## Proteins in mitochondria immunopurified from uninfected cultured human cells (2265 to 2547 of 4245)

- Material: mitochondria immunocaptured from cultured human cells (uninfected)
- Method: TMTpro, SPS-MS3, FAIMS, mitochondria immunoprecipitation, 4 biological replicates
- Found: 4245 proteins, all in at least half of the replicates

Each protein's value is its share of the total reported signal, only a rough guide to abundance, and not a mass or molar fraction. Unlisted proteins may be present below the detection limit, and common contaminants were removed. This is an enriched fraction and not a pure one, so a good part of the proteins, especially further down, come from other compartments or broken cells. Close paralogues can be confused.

| gene | accession | share (ppm) |
| --- | --- | --- |
| KIF18A | Q8NI77 | 24 |
| TPRN | Q4KMQ1 | 23 |
| FAT4 | Q6V0I7 | 23 |
| SLU7 | O95391 | 23 |
| DENR | O43583 | 23 |
| HMGN1 | P05114 | 23 |
| SIRT3 | Q9NTG7 | 23 |
| COPG1 | Q9Y678 | 23 |
| CTTN | Q14247 | 23 |
| PURB | Q96QR8 | 23 |
| CRLF1 | O75462 | 23 |
| SERF2 | P84101 | 23 |
| GNAI2 | P04899 | 23 |
| LAMA5 | O15230 | 23 |
| CTSB | P07858 | 23 |
| EIF2B4 | Q9UI10 | 23 |
| LMAN2 | Q12907 | 23 |
| RTCB | Q9Y3I0 | 23 |
| ZNF644 | Q9H582 | 23 |
| AHCY | P23526 | 23 |
| HMOX1 | P09601 | 23 |
| SLC35E1 | Q96K37 | 23 |
| PARS2 | Q7L3T8 | 23 |
| BANF1 | O75531 | 23 |
| PECR | Q9BY49 | 23 |
| SCARA5 | Q6ZMJ2 | 23 |
| TASOR2 | Q5VWN6 | 22 |
| P3H3 | Q8IVL6 | 22 |
| MPV17L2 | Q567V2 | 22 |
| CAPZA2 | P47755 | 22 |
| EDC4 | Q6P2E9 | 22 |
| NDUFA11 | Q86Y39 | 22 |
| PPIC | P45877 | 22 |
| LNPEP | Q9UIQ6 | 22 |
| RBM8A | Q9Y5S9 | 22 |
| CENPT | Q96BT3 | 22 |
| NLRX1 | Q86UT6 | 22 |
| FSTL3 | O95633 | 22 |
| CCNB1 | P14635 | 22 |
| ZNF512 | Q96ME7 | 22 |
| GON4L | Q3T8J9 | 22 |
| RAB3GAP1 | Q15042 | 22 |
| NUP54 | Q7Z3B4 | 22 |
| EWSR1 | Q01844 | 22 |
| MYO1C | O00159 | 22 |
| UXS1 | Q8NBZ7 | 22 |
| SLC39A6 | Q13433 | 22 |
| RAB34 | P0DI83 | 22 |
| TWF1 | Q12792 | 22 |
| EFNA1 | P20827 | 22 |
| MACIR | Q96GV9 | 22 |
| CSDE1 | O75534 | 22 |
| QSOX2 | Q6ZRP7 | 22 |
| UBN1 | Q9NPG3 | 22 |
| MCTP2 | Q6DN12 | 21 |
| RFXAP | O00287 | 21 |
| DBI | P07108 | 21 |
| IQCD | Q96DY2 | 21 |
| TP53BP1 | Q12888 | 21 |
| FAHD1 | Q6P587 | 21 |
| GPR107 | Q5VW38 | 21 |
| ZW10 | O43264 | 21 |
| SMARCD1 | Q96GM5 | 21 |
| PNPO | Q9NVS9 | 21 |
| SEPTIN9 | Q9UHD8 | 21 |
| RITA1 | Q96K30 | 21 |
| TAF5 | Q15542 | 21 |
| STRN | O43815 | 21 |
| CASC3 | O15234 | 21 |
| STBD1 | O95210 | 21 |
| MIS18BP1 | Q6P0N0 | 21 |
| STAU1 | O95793 | 21 |
| CETN3 | O15182 | 21 |
| TLN1 | Q9Y490 | 21 |
| CKAP2L | Q8IYA6 | 21 |
| PHF3 | Q92576 | 21 |
| NCOR2 | Q9Y618 | 21 |
| FABP5 | Q01469 | 21 |
| PPIL2 | Q13356 | 21 |
| POC5 | Q8NA72 | 21 |
| HEXIM1 | O94992 | 21 |
| HEATR1 | Q9H583 | 21 |
| APOL2 | Q9BQE5 | 21 |
| NMT1 | P30419 | 21 |
| POLR2C | P19387 | 21 |
| SIL1 | Q9H173 | 21 |
| QARS1 | P47897 | 21 |
| CDKN2AIP | Q9NXV6 | 21 |
| SAP18 | O00422 | 21 |
| SLC2A3/SLC2A14 | P11169 | 21 |
| ZNF320/ZNF813/ZNF28/… | A2RRD8 | 21 |
| STXBP3 | O00186 | 21 |
| NUDT21 | O43809 | 21 |
| YLPM1 | P49750 | 21 |
| APEX1 | P27695 | 21 |
| B2M | P61769 | 21 |
| FGFR1OP2 | Q9NVK5 | 21 |
| EHHADH | Q08426 | 21 |
| RDX | P35241 | 21 |
| MPHOSPH9 | Q99550 | 20 |
| UBE2J1 | Q9Y385 | 20 |
| UBQLN4 | Q9NRR5 | 20 |
| SUOX | P51687 | 20 |
| PEBP1 | P30086 | 20 |
| DYNLL1/DYNLL2 | P63167 | 20 |
| FAM177A1 | Q8N128 | 20 |
| RRP8 | O43159 | 20 |
| SUN1 | O94901 | 20 |
| BAG5 | Q9UL15 | 20 |
| TAPBP | O15533 | 20 |
| KNSTRN | Q9Y448 | 20 |
| NUP62 | P37198 | 20 |
| TOPORS | Q9NS56 | 20 |
| KIAA0586 | Q9BVV6 | 20 |
| NPTX1 | Q15818 | 20 |
| TMED9 | Q9BVK6 | 20 |
| TRAIP | Q9BWF2 | 20 |
| CUL3 | Q13618 | 20 |
| SPCS2 | Q15005 | 20 |
| ATP2C1 | P98194 | 20 |
| OSBPL3 | Q9H4L5 | 20 |
| COL16A1 | Q07092 | 20 |
| POLR1B | Q9H9Y6 | 20 |
| FCF1 | Q9Y324 | 20 |
| OBSL1 | O75147 | 20 |
| EME1 | Q96AY2 | 20 |
| SVIL | O95425 | 20 |
| NUP205 | Q92621 | 20 |
| WDR75 | Q8IWA0 | 20 |
| MRPS24 | Q96EL2 | 20 |
| BRD1 | O95696 | 20 |
| ABHD10 | Q9NUJ1 | 20 |
| MFAP1 | P55081 | 20 |
| CACYBP | Q9HB71 | 20 |
| MED8 | Q96G25 | 20 |
| PLD3 | Q8IV08 | 20 |
| STX6 | O43752 | 20 |
| EPB41 | P11171 | 19 |
| UBE2M | P61081 | 19 |
| HMG20B | Q9P0W2 | 19 |
| SMNDC1 | O75940 | 19 |
| KLF2 | Q9Y5W3 | 19 |
| PDK4 | Q16654 | 19 |
| EEF1B2 | P24534 | 19 |
| TTN | Q8WZ42 | 19 |
| IDH1 | O75874 | 19 |
| EMC9 | Q9Y3B6 | 19 |
| ATP6V1G1 | O75348 | 19 |
| CPAP | Q9HC77 | 19 |
| PRPF4 | O43172 | 19 |
| SFXN4 | Q6P4A7 | 19 |
| YWHAB | P31946 | 19 |
| MTHFD1 | P11586 | 19 |
| LMTK2 | Q8IWU2 | 19 |
| SPTBN5 | Q9NRC6 | 19 |
| MAN2A1 | Q16706 | 19 |
| STK3 | Q13188 | 19 |
| PREB | Q9HCU5 | 19 |
| SDCCAG8 | Q86SQ7 | 19 |
| MBP | P02686 | 19 |
| SUMF1 | Q8NBK3 | 19 |
| GALNT7 | Q86SF2 | 19 |
| ARHGAP17 | Q68EM7 | 19 |
| SYF2 | O95926 | 19 |
| SGTA | O43765 | 19 |
| BCL7A | Q4VC05 | 19 |
| ZGPAT | Q8N5A5 | 19 |
| PLA2G4A | P47712 | 19 |
| BAG3 | O95817 | 19 |
| ZNF276 | Q8N554 | 19 |
| FAM120A | Q9NZB2 | 19 |
| SUN2 | Q9UH99 | 19 |
| COIL | P38432 | 19 |
| MRPL37 | Q9BZE1 | 19 |
| AAAS | Q9NRG9 | 19 |
| TMEM115 | Q12893 | 19 |
| ZNF219 | Q9P2Y4 | 19 |
| MAN1A2 | O60476 | 19 |
| COPA | P53621 | 19 |
| CIRBP | Q14011 | 19 |
| IPPK | Q9H8X2 | 19 |
| SLC16A7 | O60669 | 19 |
| AGPAT1 | Q99943 | 19 |
| STX18 | Q9P2W9 | 18 |
| QKI | Q96PU8 | 18 |
| MED22 | Q15528 | 18 |
| SETX | Q7Z333 | 18 |
| ZNF580 | Q9UK33 | 18 |
| ESS2 | Q96DF8 | 18 |
| MTERF2 | Q49AM1 | 18 |
| TCP1 | P17987 | 18 |
| FOXL2 | P58012 | 18 |
| TSG101 | Q99816 | 18 |
| RSBN1 | Q5VWQ0 | 18 |
| SUSD5 | O60279 | 18 |
| GJA1 | P17302 | 18 |
| SCAF8 | Q9UPN6 | 18 |
| FTH1 | P02794 | 18 |
| CTPS1 | P17812 | 18 |
| RNASET2 | O00584 | 18 |
| MTERF4 | Q7Z6M4 | 18 |
| COPS8 | Q99627 | 18 |
| S100A11 | P31949 | 18 |
| MAGT1 | Q9H0U3 | 18 |
| KDM2A | Q9Y2K7 | 18 |
| DHX16 | O60231 | 18 |
| SYDE1 | Q6ZW31 | 18 |
| PSMA5 | P28066 | 18 |
| CDKAL1 | Q5VV42 | 18 |
| ACTR2 | P61160 | 18 |
| RPRD1B | Q9NQG5 | 18 |
| MOSPD2 | Q8NHP6 | 18 |
| SLC16A3 | O15427 | 18 |
| DEGS1 | O15121 | 18 |
| PWWP2A | Q96N64 | 18 |
| CBFB | Q13951 | 18 |
| YEATS4 | O95619 | 18 |
| TKT | P29401 | 18 |
| MAPRE1 | Q15691 | 18 |
| PPDPF | Q9H3Y8 | 18 |
| NUP133 | Q8WUM0 | 18 |
| RNF17 | Q9BXT8 | 17 |
| SENP2 | Q9HC62 | 17 |
| USO1 | O60763 | 17 |
| PHF20 | Q9BVI0 | 17 |
| RBM23 | Q86U06 | 17 |
| SRSF1 | Q07955 | 17 |
| PPFIBP1 | Q86W92 | 17 |
| BMP1 | P13497 | 17 |
| MGAT1 | P26572 | 17 |
| ATL3 | F5H6I7 | 17 |
| AHNAK2 | Q8IVF2 | 17 |
| MRTO4 | Q9UKD2 | 17 |
| TSR2 | Q969E8 | 17 |
| NUDT12 | Q9BQG2 | 17 |
| SRSF6 | Q13247 | 17 |
| DDB1 | Q16531 | 17 |
| TXLNA | P40222 | 17 |
| KIF20A | O95235 | 17 |
| YY1AP1 | Q9H869 | 17 |
| METTL17 | Q9H7H0 | 17 |
| BDH1 | Q02338 | 17 |
| SLC25A15 | Q9Y619 | 17 |
| NOC2L | Q9Y3T9 | 17 |
| WDR18 | Q9BV38 | 17 |
| CLGN | O14967 | 17 |
| AMFR | Q9UKV5 | 17 |
| STX17 | P56962 | 17 |
| ACP6 | Q9NPH0 | 17 |
| ILVBL | A1L0T0 | 17 |
| USF2 | Q15853 | 17 |
| TRIOBP | Q9H2D6 | 17 |
| FAR1 | Q8WVX9 | 17 |
| TECR | Q9NZ01 | 17 |
| ERBB2 | P04626 | 17 |
| RBM15 | Q96T37 | 17 |
| CNN2 | Q99439 | 17 |
| LAMTOR1 | Q6IAA8 | 17 |
| IFT20 | Q8IY31 | 17 |
| CAMK2D | Q13557 | 16 |
| PAICS | P22234 | 16 |
| NDUFB2 | O95178 | 16 |
| OSBPL9 | Q96SU4 | 16 |
| FBN2 | P35556 | 16 |
| CNST | Q6PJW8 | 16 |
| ADPGK | Q9BRR6 | 16 |
| CHCHD10 | Q8WYQ3 | 16 |
| NAPA | P54920 | 16 |
| SAMD11 | Q96NU1 | 16 |
| NUP107 | P57740 | 16 |
| ARPC3 | O15145 | 16 |
| PALS1 | Q8N3R9 | 16 |
| SDHAF4 | Q5VUM1 | 16 |
| PDSS1 | Q5T2R2 | 16 |
| EIF2B3 | Q9NR50 | 16 |
| CBX1 | P83916 | 16 |
| ZNF696 | Q9H7X3 | 16 |
| ME3 | Q16798 | 16 |
| NUDCD2 | Q8WVJ2 | 16 |
| GTF2F1 | P35269 | 16 |
| C8orf33 | Q9H7E9 | 16 |
| CACNA2D1 | P54289 | 16 |
| MAK16 | Q9BXY0 | 16 |